NCU08004 Probable electron transfer flavoprotein subunit alpha in Neurospora crassa

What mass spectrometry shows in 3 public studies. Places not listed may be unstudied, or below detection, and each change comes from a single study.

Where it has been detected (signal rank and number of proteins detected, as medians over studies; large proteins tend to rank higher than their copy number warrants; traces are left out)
conidia  rank 320 of 3600 (1 study)
cultured cells  rank 410 of 3200 (2 studies, 320 to 500)
mycelium  rank 470 of 3600 (1 study)